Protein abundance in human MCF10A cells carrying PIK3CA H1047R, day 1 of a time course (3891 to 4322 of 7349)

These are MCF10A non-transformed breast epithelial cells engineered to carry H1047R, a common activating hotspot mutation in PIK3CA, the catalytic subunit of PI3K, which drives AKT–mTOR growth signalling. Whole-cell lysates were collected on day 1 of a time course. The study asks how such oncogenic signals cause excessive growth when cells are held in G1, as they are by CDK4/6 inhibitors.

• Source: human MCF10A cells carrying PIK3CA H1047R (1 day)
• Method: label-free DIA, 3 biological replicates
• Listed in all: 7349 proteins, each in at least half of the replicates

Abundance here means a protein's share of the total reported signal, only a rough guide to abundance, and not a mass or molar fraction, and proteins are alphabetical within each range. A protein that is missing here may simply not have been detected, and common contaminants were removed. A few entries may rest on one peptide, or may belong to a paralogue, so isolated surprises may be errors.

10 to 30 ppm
ABCA12 (Glucosylceramide transporter ABCA12) [Q86UK0]; ABHD5 (1-acylglycerol-3-phosphate O-acyltransferase ABHD5) [Q8WTS1]; ACP2 (Lysosomal acid phosphatase) [P11117]; ACSF2 (Medium-chain acyl-CoA ligase ACSF2, mitochondrial) [Q96CM8]; ADA (Adenosine deaminase) [P00813]; ADAM9 (Disintegrin and metalloproteinase domain-containing protein 9) [Q13443]; AGPAT3 (1-acyl-sn-glycerol-3-phosphate acyltransferase gamma) [Q9NRZ7]; ALKBH5 (RNA demethylase ALKBH5) [Q6P6C2]; AMFR (E3 ubiquitin-protein ligase AMFR) [Q9UKV5]; ANKRD52 (Serine/threonine-protein phosphatase 6 regulatory ankyrin repeat subunit C) [Q8NB46]; APIP (Methylthioribulose-1-phosphate dehydratase) [Q96GX9]; ARFGEF3 (Brefeldin A-inhibited guanine nucleotide-exchange protein 3) [Q5TH69]; ARMC1 (Armadillo repeat-containing protein 1) [Q9NVT9].
ATG4B (Cysteine protease ATG4B) [Q9Y4P1]; BAK1 (Bcl-2 homologous antagonist/killer) [Q16611]; BUB1B (Mitotic checkpoint serine/threonine-protein kinase BUB1 beta) [O60566]; C11orf68 (UPF0696 protein C11orf68) [Q9H3H3]; CA12 (Carbonic anhydrase 12) [O43570]; CA13 (Carbonic anhydrase 13) [Q8N1Q1]; CASP9 (Caspase-9) [P55211]; CCM2 (Cerebral cavernous malformations 2 protein) [Q9BSQ5]; CDC16 (Cell division cycle protein 16 homolog) [Q13042]; CDIPT (CDP-diacylglycerol--inositol 3-phosphatidyltransferase) [O14735]; COL6A1 (Collagen alpha-1(VI) chain) [P12109]; COMMD1 (COMM domain-containing protein 1) [Q8N668]; CRIP2 (Cysteine-rich protein 2) [P52943].
CSNK1G1 (Casein kinase I isoform gamma-1) [Q9HCP0]; CWC27 (Spliceosome-associated protein CWC27 homolog) [Q6UX04]; CXorf38 (Uncharacterized protein CXorf38) [Q8TB03]; CYP20A1 (Cytochrome P450 20A1) [Q6UW02]; DBR1 (Lariat debranching enzyme) [Q9UK59]; DCAF7 (DDB1- and CUL4-associated factor 7) [P61962]; DIAPH2 (Protein diaphanous homolog 2) [O60879]; DNAJC1 (DnaJ homolog subfamily C member 1) [Q96KC8]; EMSY (BRCA2-interacting transcriptional repressor EMSY) [Q7Z589]; EPB41 (Protein 4.1) [P11171]; EPB41L5 (Band 4.1-like protein 5) [Q9HCM4]; EPN2 (Epsin-2) [I3L2B2]; ERBIN (Erbin) [Q96RT1].
ERLEC1 (Endoplasmic reticulum lectin 1) [Q96DZ1]; ESF1 (ESF1 homolog) [Q9H501]; EXOSC5 (Exosome complex component RRP46) [Q9NQT4]; FAM83G (Protein FAM83G) [A6ND36]; FASTKD1 (FAST kinase domain-containing protein 1, mitochondrial) [Q53R41]; FBXO7 (F-box only protein 7) [Q9Y3I1]; FHIP2A (FHF complex subunit HOOK interacting protein 2A) [Q5W0V3]; FNTB (Protein farnesyltransferase subunit beta) [P49356]; GCC1 (GRIP and coiled-coil domain-containing protein 1) [Q96CN9]; GINS3 (DNA replication complex GINS protein PSF3) [Q9BRX5]; GLRX5 (Glutaredoxin-related protein 5, mitochondrial) [Q86SX6]; GNAQ (Guanine nucleotide-binding protein G(q) subunit alpha) [P50148]; GRHL2 (Grainyhead-like protein 2 homolog) [Q6ISB3].
GSDMD (Gasdermin-D) [P57764]; HDHD2 (Haloacid dehalogenase-like hydrolase domain-containing protein 2) [Q9H0R4]; HMGA2 (High mobility group protein HMGI-C) [F5H2A4]; HMGN2 (Non-histone chromosomal protein HMG-17) [P05204]; IFT25 (Intraflagellar transport protein 25 homolog) [Q9Y547]; IMPACT (Protein IMPACT) [Q9P2X3]; INTS10 (Integrator complex subunit 10) [Q9NVR2]; INTS14 (Integrator complex subunit 14) [Q96SY0]; INTS5 (Integrator complex subunit 5) [Q6P9B9]; ISG20L2 (Interferon-stimulated 20 kDa exonuclease-like 2) [Q9H9L3]; ISY1 (Pre-mRNA-splicing factor ISY1 homolog) [Q9ULR0]; KIF1B (Kinesin-like protein KIF1B) [O60333]; LRATD2 (Protein LRATD2) [Q96KN1].
LRRC1 (Leucine-rich repeat-containing protein 1) [Q9BTT6]; MAN1A2 (Mannosyl-oligosaccharide 1,2-alpha-mannosidase IB) [O60476]; MCM3AP (Germinal-center associated nuclear protein) [O60318]; MDC1 (Mediator of DNA damage checkpoint protein 1) [Q14676]; MED23 (Mediator of RNA polymerase II transcription subunit 23) [Q9ULK4]; METTL26 (Methyltransferase-like 26) [Q96S19]; MICOS13 (MICOS complex subunit MIC13) [Q5XKP0]; MMGT1 (ER membrane protein complex subunit 5) [Q8N4V1]; MPI (Mannose-6-phosphate isomerase) [P34949]; MRPL57 (Large ribosomal subunit protein mL63) [Q9BQC6]; NFXL1 (NF-X1-type zinc finger protein NFXL1) [Q6ZNB6]; NOP10 (H/ACA ribonucleoprotein complex subunit 3) [Q9NPE3]; NT5DC3 (5'-nucleotidase domain-containing protein 3) [Q86UY8].
NUDT1 (Oxidized purine nucleoside triphosphate hydrolase) [P36639]; OPA3 (Optic atrophy 3 protein) [Q9H6K4]; PATL1 (Protein PAT1 homolog 1) [Q86TB9]; PAXX (Protein PAXX) [Q9BUH6]; PHKB (Phosphorylase b kinase regulatory subunit beta) [Q93100]; PHLDB2 (Pleckstrin homology-like domain family B member 2) [Q86SQ0]; PIK3R2 (Phosphatidylinositol 3-kinase regulatory subunit beta) [O00459]; POLR2I (DNA-directed RNA polymerase II subunit RPB9) [P36954]; PPIL3 (Peptidyl-prolyl cis-trans isomerase-like 3) [Q9H2H8]; PRNP (Major prion protein) [P04156]; PSEN1 (Presenilin-1) [P49768]; PTPN6 (Tyrosine-protein phosphatase non-receptor type 6) [P29350]; PTRH1 (Peptidyl-tRNA hydrolase) [Q86Y79].
RAB12 (Ras-related protein Rab-12) [Q6IQ22]; RABL3 (Rab-like protein 3) [Q5HYI8]; RHBDD2 (Rhomboid domain-containing protein 2) [Q6NTF9]; RILPL1 (RILP-like protein 1) [Q5EBL4]; RNMT (mRNA cap guanine-N(7) methyltransferase) [O43148]; S100A4 (Protein S100-A4) [P26447]; SACS (Sacsin) [Q9NZJ4]; SDC4 (Syndecan-4) [P31431]; SHOC2 (Leucine-rich repeat protein SHOC-2) [Q9UQ13]; SMN1 (Survival motor neuron protein) [Q16637]; SNF8 (Vacuolar-sorting protein SNF8) [Q96H20]; STARD13 (StAR-related lipid transfer protein 13) [Q9Y3M8]; STX16 (Syntaxin-16) [O14662].
TMEM70 (Transmembrane protein 70, mitochondrial) [Q9BUB7]; TOX4 (TOX high mobility group box family member 4) [O94842]; TP53RK (EKC/KEOPS complex subunit TP53RK) [Q96S44]; TPMT (Thiopurine S-methyltransferase) [P51580]; TTC38 (Tetratricopeptide repeat protein 38) [Q5R3I4]; VMA21 (Vacuolar ATPase assembly integral membrane protein VMA21) [Q3ZAQ7]; VRK2 (Serine/threonine-protein kinase VRK2) [Q86Y07]; YIF1B (Protein YIF1B) [Q5BJH7]; ZFP36L1 (mRNA decay activator protein ZFP36L1) [Q07352]; ZNF326 (DBIRD complex subunit ZNF326) [Q5BKZ1]; ZNF706 (Zinc finger protein 706) [Q9Y5V0].

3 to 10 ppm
A0A0B4J2A0 (FGGY_N domain-containing protein); AAR2 (Protein AAR2 homolog) [Q9Y312]; ABCB8 (Mitochondrial potassium channel ATP-binding subunit) [Q9NUT2]; ABT1 (Activator of basal transcription 1) [Q9ULW3]; ACYP1 (Acylphosphatase-1) [P07311]; ADD2 (Beta-adducin) [P35612]; ALAD (Delta-aminolevulinic acid dehydratase) [P13716]; ALDH6A1 (Methylmalonate-semialdehyde/malonate-semialdehyde dehydrogenase [acylating], mitochondrial) [Q02252]; ALG14 (UDP-N-acetylglucosamine transferase subunit ALG14) [Q96F25]; ALG9 (Alpha-1,2-mannosyltransferase ALG9) [Q9H6U8]; ALPP (Alkaline phosphatase, placental type) [P05187]; ANKRD28 (Serine/threonine-protein phosphatase 6 regulatory ankyrin repeat subunit A) [O15084]; ANKS1A (Ankyrin repeat and SAM domain-containing protein 1A) [Q92625]; AP1S3 (AP-1 complex subunit sigma-3) [Q96PC3]; AP4M1 (AP-4 complex subunit mu-1) [O00189].
ARGLU1 (Arginine and glutamate-rich protein 1) [Q9NWB6]; ARMH3 (Armadillo-like helical domain-containing protein 3) [Q5T2E6]; ASAP2 (Arf-GAP with SH3 domain, ANK repeat and PH domain-containing protein 2) [O43150]; ATG2A (Autophagy-related protein 2 homolog A) [Q2TAZ0]; ATG2B (Autophagy-related protein 2 homolog B) [Q96BY7]; ATG5 (Autophagy protein 5) [Q9H1Y0]; ATXN3 (Ataxin-3) [P54252]; AURKB (Aurora kinase B) [Q96GD4]; B3GAT3 (Galactosylgalactosylxylosylprotein 3-beta-glucuronosyltransferase 3) [O94766]; BCAR3 (Breast cancer anti-estrogen resistance protein 3) [O75815]; BCL10 (B-cell lymphoma/leukemia 10) [O95999]; BCL2L1 (Bcl-2-like protein 1) [Q07817]; BSDC1 (BSD domain-containing protein 1) [Q9NW68]; BST2 (Bone marrow stromal antigen 2) [Q10589]; C9orf78 (Splicing factor C9orf78) [Q9NZ63].
CALCOCO1 (Calcium-binding and coiled-coil domain-containing protein 1) [Q9P1Z2]; CAMSAP3 (Calmodulin-regulated spectrin-associated protein 3) [Q9P1Y5]; CAV2 (Caveolin-2) [P51636]; CBX1 (Chromobox protein homolog 1) [P83916]; CCDC137 (Coiled-coil domain-containing protein 137) [Q6PK04]; CCDC25 (Coiled-coil domain-containing protein 25) [Q86WR0]; CCDC97 (Coiled-coil domain-containing protein 97) [Q96F63]; CCND1 (G1/S-specific cyclin-D1) [P24385]; CDKN2AIP (CDKN2A-interacting protein) [Q9NXV6]; CES2 (Cocaine esterase) [O00748]; CETN2 (Centrin-2) [P41208]; CFAP36 (Cilia- and flagella-associated protein 36) [Q96G28]; CHAC2 (Glutathione-specific gamma-glutamylcyclotransferase 2) [Q8WUX2]; CHAF1A (Chromatin assembly factor 1 subunit A) [Q13111]; CHID1 (Chitinase domain-containing protein 1) [Q9BWS9].
CHM (Rab proteins geranylgeranyltransferase component A 1) [P24386]; CISD1 (CDGSH iron-sulfur domain-containing protein 1) [Q9NZ45]; CLDND1 (Claudin domain-containing protein 1) [A0A0R4J2F2]; CLIC3 (Chloride intracellular channel protein 3) [O95833]; CLK3 (Dual specificity protein kinase CLK3) [P49761]; CMSS1 (Protein CMSS1) [Q9BQ75]; CMTM6 (CKLF-like MARVEL transmembrane domain-containing protein 6) [Q9NX76]; COIL (Coilin) [P38432]; COMMD5 (COMM domain-containing protein 5) [Q9GZQ3]; COPS7B (COP9 signalosome complex subunit 7b) [Q9H9Q2]; COQ8A (Atypical kinase COQ8A, mitochondrial) [Q8NI60]; COX6A1 (Cytochrome c oxidase subunit 6A1, mitochondrial) [P12074]; COX7C (Cytochrome c oxidase subunit 7C, mitochondrial) [P15954]; CPEB4 (Cytoplasmic polyadenylation element-binding protein 4) [Q17RY0]; CSTF2T (Cleavage stimulation factor subunit 2 tau variant) [Q9H0L4].
CUSTOS (Protein CUSTOS) [Q96C57]; CUTC (Copper homeostasis protein cutC homolog) [Q9NTM9]; CWC15 (Spliceosome-associated protein CWC15 homolog) [Q9P013]; CYTH3/CYTH2 (Cytohesin-3) [O43739]; DAGLB (Diacylglycerol lipase-beta) [Q8NCG7]; DCAF1 (DDB1- and CUL4-associated factor 1) [Q9Y4B6]; DEGS1 (Sphingolipid delta(4)-desaturase DES1) [O15121]; DENND4C (DENN domain-containing protein 4C) [Q5VZ89]; DHRS1 (Dehydrogenase/reductase SDR family member 1) [Q96LJ7]; DNAAF10 (Dynein axonemal assembly factor 10) [Q96MX6]; DNASE2 (Deoxyribonuclease-2-alpha) [O00115]; DNLZ (DNL-type zinc finger protein) [Q5SXM8]; DPCD (Protein DPCD) [Q9BVM2]; DTNA (Dystrobrevin alpha) [Q9Y4J8]; DTX3L (E3 ubiquitin-protein ligase DTX3L) [Q8TDB6].
EGLN1 (Egl nine homolog 1) [Q9GZT9]; EI24 (Etoposide-induced protein 2.4 homolog) [O14681]; ELMO2 (Engulfment and cell motility protein 2) [Q96JJ3]; EPHX2 (Bifunctional epoxide hydrolase 2) [P34913]; EPS8 (Epidermal growth factor receptor kinase substrate 8) [Q12929]; ERG28 (Ergosterol biosynthetic protein 28 homolog) [Q9UKR5]; ERGIC2 (Endoplasmic reticulum-Golgi intermediate compartment protein 2) [Q96RQ1]; ERGIC3 (Endoplasmic reticulum-Golgi intermediate compartment protein 3) [Q9Y282]; EXOSC8 (Exosome complex component RRP43) [Q96B26]; EXOSC9 (Exosome complex component RRP45) [Q06265]; F8A1 (40-kDa huntingtin-associated protein) [P23610]; FARS2 (Phenylalanine--tRNA ligase, mitochondrial) [O95363]; FBXO2 (F-box only protein 2) [Q9UK22]; FBXO3 (F-box only protein 3) [Q9UK99]; FLYWCH2 (FLYWCH family member 2) [Q96CP2].
FMNL2 (Formin-like protein 2) [Q96PY5]; FNDC3A (Fibronectin type-III domain-containing protein 3A) [Q9Y2H6]; FNDC3B (Fibronectin type III domain-containing protein 3B) [Q53EP0]; FOCAD (Focadhesin) [Q5VW36]; FXN (Frataxin, mitochondrial) [Q16595]; GALK1 (Galactokinase) [P51570]; GALK2 (N-acetylgalactosamine kinase) [Q01415]; GALNS (N-acetylgalactosamine-6-sulfatase) [P34059]; GATB (Glutamyl-tRNA(Gln) amidotransferase subunit B, mitochondrial) [O75879]; GATD1 (Glutamine amidotransferase-like class 1 domain-containing protein 1) [Q8NB37]; GCA (Grancalcin) [P28676]; GEMIN8 (Gem-associated protein 8) [Q9NWZ8]; GIT2 (ARF GTPase-activating protein GIT2) [Q14161]; GMIP (GEM-interacting protein) [Q9P107]; GNB4 (Guanine nucleotide-binding protein subunit beta-4) [Q9HAV0].
GPATCH8 (G patch domain-containing protein 8) [Q9UKJ3]; GPX4 (Phospholipid hydroperoxide glutathione peroxidase GPX4) [P36969]; GRN (Progranulin) [P28799]; GSKIP (GSK3B-interacting protein) [Q9P0R6]; GSTT1 (Glutathione S-transferase theta-1) [P30711]; GTF2A1 (Transcription initiation factor IIA subunit 1) [P52655]; GTF2E2 (Transcription initiation factor IIE subunit beta) [P29084]; GTF2H1 (General transcription factor IIH subunit 1) [P32780]; GTF2H4 (General transcription factor IIH subunit 4) [Q92759]; H0YIV9 (Glutamyl-tRNA(Gln) amidotransferase subunit C, mitochondrial); HACD2 (Very-long-chain (3R)-3-hydroxyacyl-CoA dehydratase 2) [Q6Y1H2]; HEATR5A (HEAT repeat-containing protein 5A) [Q86XA9]; HEMK2 (Methyltransferase HEMK2) [Q9Y5N5]; HINT2 (Adenosine 5'-monophosphoramidase HINT2) [Q9BX68]; HLTF (Helicase-like transcription factor) [Q14527].
HPS6 (BLOC-2 complex member HPS6) [Q86YV9]; HSD17B11 (Estradiol 17-beta-dehydrogenase 11) [Q8NBQ5]; HTRA1 (Serine protease HTRA1) [Q92743]; IFI35 (Interferon-induced 35 kDa protein) [P80217]; IFITM3 (Interferon-induced transmembrane protein 3) [Q01628]; IFT27 (Intraflagellar transport protein 27 homolog) [Q9BW83]; INTS6 (Integrator complex subunit 6) [Q9UL03]; IQGAP3 (Ras GTPase-activating-like protein IQGAP3) [Q86VI3]; ITPKC (Inositol-trisphosphate 3-kinase C) [Q96DU7]; KDSR (3-ketodihydrosphingosine reductase) [Q06136]; KLC4 (Kinesin light chain 4) [Q9NSK0]; KLHDC4 (Kelch domain-containing protein 4) [Q8TBB5]; KMT2C (Histone-lysine N-methyltransferase 2C) [Q8NEZ4]; KTI12 (Protein KTI12 homolog) [Q96EK9]; KXD1 (KxDL motif-containing protein 1) [Q9BQD3].
LDLRAP1 (Low density lipoprotein receptor adapter protein 1) [Q5SW96]; LIPA (Lysosomal acid lipase/cholesteryl ester hydrolase) [P38571]; LPCAT4 (Lysophospholipid acyltransferase LPCAT4) [Q643R3]; LPGAT1 (Acyl-CoA:lysophosphatidylglycerol acyltransferase 1) [Q92604]; LRCH3 (DISP complex protein LRCH3) [Q96II8]; LRRC8C (Volume-regulated anion channel subunit LRRC8C) [Q8TDW0]; LYSMD2 (LysM and putative peptidoglycan-binding domain-containing protein 2) [Q8IV50]; MARCHF5 (E3 ubiquitin-protein ligase MARCHF5) [Q9NX47]; MB21D2 (Nucleotidyltransferase MB21D2) [Q8IYB1]; MBD3 (Methyl-CpG-binding domain protein 3) [O95983]; MEA1 (Male-enhanced antigen 1) [A0A2R8Y7W8]; MED24 (Mediator of RNA polymerase II transcription subunit 24) [O75448]; MED27 (Mediator of RNA polymerase II transcription subunit 27) [Q6P2C8]; MED8 (Mediator of RNA polymerase II transcription subunit 8) [Q96G25]; METTL16 (RNA N(6)-adenosine-methyltransferase METTL16) [Q86W50].
METTL5 (rRNA N(6)-adenosine-methyltransferase METTL5) [Q9NRN9]; MGAT2 (Alpha-1,6-mannosyl-glycoprotein 2-beta-N-acetylglucosaminyltransferase) [Q10469]; MICAL2 ([F-actin]-monooxygenase MICAL2) [O94851]; MKRN2 (E3 ubiquitin-protein ligase makorin-2) [Q9H000]; MLLT11 (Protein AF1q) [Q13015]; MLYCD (Malonyl-CoA decarboxylase, mitochondrial) [O95822]; MOB2 (MOB kinase activator 2) [Q70IA6]; MOCS3 (Adenylyltransferase and sulfurtransferase MOCS3) [O95396]; MORF4L1 (Mortality factor 4-like protein 1) [B3KTM8]; MPHOSPH8 (M-phase phosphoprotein 8) [Q99549]; MPV17 (Mitochondrial inner membrane protein Mpv17) [P39210]; MRFAP1 (MORF4 family-associated protein 1) [Q9Y605]; MRPL10 (Large ribosomal subunit protein uL10m) [Q7Z7H8]; MRPL2 (Large ribosomal subunit protein uL2m) [Q5T653]; MSI2 (RNA-binding protein Musashi homolog 2) [Q96DH6].
MT-ND1 (NADH-ubiquinone oxidoreductase chain 1) [P03886]; MTA3 (Metastasis-associated protein MTA3) [Q9BTC8]; MTM1 (Myotubularin) [Q13496]; MTMR1 (Phosphatidylinositol-3-phosphate phosphatase MTMR1) [Q13613]; NCBP2 (Nuclear cap-binding protein subunit 2) [P52298]; NDUFAF7 (Protein arginine methyltransferase NDUFAF7, mitochondrial) [Q7L592]; NFIB (Nuclear factor 1) [A0A1B0GU97]; NFYC (Nuclear transcription factor Y subunit gamma) [Q13952]; NOM1 (Nucleolar MIF4G domain-containing protein 1) [Q5C9Z4]; NRP1 (Neuropilin-1) [O14786]; NSD2 (Histone-lysine N-methyltransferase NSD2) [O96028]; NUMBL (Numb-like protein) [Q9Y6R0]; OSTC (Oligosaccharyltransferase complex subunit OSTC) [Q9NRP0]; OTULIN (Ubiquitin thioesterase otulin) [Q96BN8]; P3H2 (Prolyl 3-hydroxylase 2) [Q8IVL5].
PANK3 (Pantothenate kinase 3) [Q9H999]; PAXBP1 (PAX3- and PAX7-binding protein 1) [Q9Y5B6]; PCYOX1L (Prenylcysteine oxidase 1-like) [Q8NBM8]; PDK1 ([Pyruvate dehydrogenase (acetyl-transferring)] kinase isozyme 1, mitochondrial) [Q15118]; PDK3 ([Pyruvate dehydrogenase (acetyl-transferring)] kinase isozyme 3, mitochondrial) [Q15120]; PDRG1 (p53 and DNA damage-regulated protein 1) [Q9NUG6]; PGS1 (CDP-diacylglycerol--glycerol-3-phosphate 3-phosphatidyltransferase, mitochondrial) [Q32NB8]; PHF5A (PHD finger-like domain-containing protein 5A) [Q7RTV0]; PHIP (PH-interacting protein) [Q8WWQ0]; PIGT (GPI-anchor transamidase component PIGT) [Q969N2]; PIK3R1 (Phosphatidylinositol 3-kinase regulatory subunit alpha) [P27986]; PIP4K2A (Phosphatidylinositol 5-phosphate 4-kinase type-2 alpha) [P48426]; PKN1 (Serine/threonine-protein kinase N1) [Q16512]; PLCG2 (1-phosphatidylinositol 4,5-bisphosphate phosphodiesterase gamma-2) [P16885]; PLD2 (Phospholipase D2) [O14939].
PLEKHA5 (Pleckstrin homology domain-containing family A member 5) [Q9HAU0]; PLEKHF2 (Pleckstrin homology domain-containing family F member 2) [Q9H8W4]; PLK1 (Serine/threonine-protein kinase PLK1) [P53350]; PM20D2 (Xaa-Arg dipeptidase) [Q8IYS1]; PNPLA2 (Patatin-like phospholipase domain-containing protein 2) [Q96AD5]; POLA1 (DNA polymerase alpha catalytic subunit) [P09884]; POLD2 (DNA polymerase delta subunit 2) [P49005]; POLR2K (DNA-directed RNA polymerases I, II, and III subunit RPABC4) [P53803]; POM121C (Nuclear envelope pore membrane protein POM 121C) [A8CG34]; PPIG (Peptidyl-prolyl cis-trans isomerase G) [Q13427]; PPIL2 (RING-type E3 ubiquitin-protein ligase PPIL2) [Q13356]; PPIL4 (Peptidyl-prolyl cis-trans isomerase-like 4) [Q8WUA2]; PPIP5K2 (Inositol hexakisphosphate and diphosphoinositol-pentakisphosphate kinase 2) [O43314]; PPM1B (Protein phosphatase 1B) [O75688]; PPOX (Protoporphyrinogen oxidase) [P50336].
PPP1R12C (Protein phosphatase 1 regulatory subunit 12C) [K7EL81]; PRKCA (Protein kinase C alpha type) [P17252]; PRPF38B (Pre-mRNA-splicing factor 38B) [Q5VTL8]; PRUNE1 (Exopolyphosphatase PRUNE1) [Q86TP1]; PTGR3 (Prostaglandin reductase 3) [Q8N4Q0]; PURB (Transcriptional regulator protein Pur-beta) [Q96QR8]; PYCARD (Apoptosis-associated speck-like protein containing a CARD) [Q9ULZ3]; QPCTL (Glutaminyl-peptide cyclotransferase-like protein) [Q9NXS2]; RAB23 (Ras-related protein Rab-23) [Q9ULC3]; RABGEF1 (Rab5 GDP/GTP exchange factor) [Q9UJ41]; RAP1A (Ras-related protein Rap-1A) [P62834]; RASGRF2 (Ras-specific guanine nucleotide-releasing factor 2) [O14827]; RBBP5 (Retinoblastoma-binding protein 5) [Q15291]; RBM5 (RNA-binding protein 5) [P52756]; RBM7 (RNA-binding protein 7) [F5GXV8].
RCOR1 (REST corepressor 1) [Q9UKL0]; RDH14 (Retinol dehydrogenase 14) [Q9HBH5]; RELL1 (RELT-like protein 1) [Q8IUW5]; RIGI (Antiviral innate immune response receptor RIG-I) [O95786]; RIMOC1 (RAB7A-interacting MON1-CCZ1 complex subunit 1) [A6NDU8]; RPF1 (Ribosome production factor 1) [Q9H9Y2]; RRAGC (Ras-related GTP-binding protein C) [Q9HB90]; RXRA (Retinoic acid receptor RXR-alpha) [P19793]; SAAL1 (Protein SAAL1) [J3KND1]; SCAF4 (SR-related and CTD-associated factor 4) [O95104]; SDE2 (Splicing regulator SDE2) [Q6IQ49]; SDF2 (Stromal cell-derived factor 2) [Q99470]; SEC62 (Translocation protein SEC62) [Q99442]; SELENOH (Selenoprotein H) [Q8IZQ5]; SEPTIN6 (Septin-6) [Q14141].
SF3B5 (Splicing factor 3B subunit 5) [Q9BWJ5]; SFXN4 (Sideroflexin-4) [Q6P4A7]; SH2D2A (SH2 domain-containing protein 2A) [Q9NP31]; SIPA1L1 (Signal-induced proliferation-associated 1-like protein 1) [O43166]; SLC25A17 (Peroxisomal membrane protein PMP34) [O43808]; SLC26A2 (Sulfate transporter) [P50443]; SLC27A3 (Long-chain fatty acid transport protein 3) [Q5K4L6]; SLC29A1 (Equilibrative nucleoside transporter 1) [Q99808]; SLC38A1 (Sodium-coupled neutral amino acid symporter 1) [Q9H2H9]; SLC38A2 (Sodium-coupled neutral amino acid symporter 2) [Q96QD8]; SLC6A15 (Sodium-dependent neutral amino acid transporter B(0)AT2) [Q9H2J7]; SMAP1 (Stromal membrane-associated protein 1) [Q8IYB5]; SMAP2 (Stromal membrane-associated protein 2) [Q8WU79]; SMARCAL1 (SWI/SNF-related matrix-associated actin-dependent regulator of chromatin subfamily A-like protein 1) [Q9NZC9]; SMC6 (Structural maintenance of chromosomes protein 6) [Q96SB8].
SMG1 (Serine/threonine-protein kinase SMG1) [Q96Q15]; SMG7 (Nonsense-mediated mRNA decay factor SMG7) [Q92540]; SMG8 (Nonsense-mediated mRNA decay factor SMG8) [Q8ND04]; SMG9 (Nonsense-mediated mRNA decay factor SMG9) [Q9H0W8]; SNX8 (Sorting nexin-8) [Q9Y5X2]; SPG21 (Maspardin) [Q9NZD8]; SPRYD7 (SPRY domain-containing protein 7) [Q5W111]; SRCAP (Helicase SRCAP) [Q6ZRS2]; SSU72 (RNA polymerase II subunit A C-terminal domain phosphatase SSU72) [Q9NP77]; STAT2 (Signal transducer and activator of transcription 2) [P52630]; STAU2 (Double-stranded RNA-binding protein Staufen homolog 2) [Q9NUL3]; STK11IP (Serine/threonine-protein kinase 11-interacting protein) [Q8N1F8]; STK4 (Serine/threonine-protein kinase 4) [Q13043]; STRBP (Spermatid perinuclear RNA-binding protein) [Q96SI9]; SULT1A1 (Sulfotransferase 1A1) [P50225].
SUMO4 (Small ubiquitin-related modifier 4) [Q6EEV6]; SUPT4H1 (Transcription elongation factor SPT4) [P63272]; SURF2 (Surfeit locus protein 2) [Q15527]; TAMM41 (Phosphatidate cytidylyltransferase, mitochondrial) [Q96BW9]; TAOK2 (Serine/threonine-protein kinase TAO2) [Q9UL54]; TCEAL4 (Transcription elongation factor A protein-like 4) [Q96EI5]; TCP11L1 (T-complex protein 11-like protein 1) [Q9NUJ3]; THOC5 (THO complex subunit 5) [Q13769]; TIMM10 (Mitochondrial import inner membrane translocase subunit Tim10) [P62072]; TIMM29 (Mitochondrial import inner membrane translocase subunit Tim29) [Q9BSF4]; TJP3 (Tight junction protein ZO-3) [O95049]; TK1 (Thymidine kinase, cytosolic) [P04183]; TMEM11 (Transmembrane protein 11, mitochondrial) [P17152]; TMEM123 (Porimin) [Q8N131]; TMEM14C (Transmembrane protein 14C) [Q9P0S9].
TMEM30A (Cell cycle control protein 50A) [Q9NV96]; TMEM65 (Transmembrane protein 65) [Q6PI78]; TMX4 (Thioredoxin-related transmembrane protein 4) [Q9H1E5]; TNS3 (Tensin-3) [Q68CZ2]; TP53BP2 (Apoptosis-stimulating of p53 protein 2) [Q13625]; TPRKB (EKC/KEOPS complex subunit TPRKB) [Q9Y3C4]; TSC2 (Tuberin) [P49815]; TSR3 (18S rRNA aminocarboxypropyltransferase) [Q9UJK0]; TTC19 (Tetratricopeptide repeat protein 19, mitochondrial) [Q6DKK2]; TTF2 (Transcription termination factor 2) [Q9UNY4]; TUBGCP4 (Gamma-tubulin complex component 4) [Q9UGJ1]; TUSC2 (Tumor suppressor candidate 2) [O75896]; UBAP1 (Ubiquitin-associated protein 1) [Q9NZ09]; UBE2D3 (Ubiquitin-conjugating enzyme E2 D3) [P61077]; UBE2G2 (Ubiquitin-conjugating enzyme E2 G2) [P60604].
UBE2S (Ubiquitin-conjugating enzyme E2 S) [Q16763]; UBXN6 (UBX domain-containing protein 6) [Q9BZV1]; URGCP (Up-regulator of cell proliferation) [Q8TCY9]; URM1 (Ubiquitin-related modifier 1) [Q9BTM9]; VARS2 (Valine--tRNA ligase, mitochondrial) [Q5ST30]; VMP1 (Vacuole membrane protein 1) [Q96GC9]; VPS13A (Intermembrane lipid transfer protein VPS13A) [Q96RL7]; VPS13D (Intermembrane lipid transfer protein VPS13D) [Q5THJ4]; WIZ (Protein Wiz) [A0A669KAV7]; XIAP (E3 ubiquitin-protein ligase XIAP) [P98170]; XPO6 (Exportin-6) [Q96QU8]; YIPF4 (Protein YIPF4) [Q9BSR8]; YIPF5 (Protein YIPF5) [Q969M3]; ZBTB7B (Zinc finger and BTB domain-containing protein 7B) [O15156]; ZC3H7B (Zinc finger CCCH domain-containing protein 7B) [Q9UGR2].
ZCCHC8 (Zinc finger CCHC domain-containing protein 8) [Q6NZY4]; ZNHIT2 (Zinc finger HIT domain-containing protein 2) [Q9UHR6].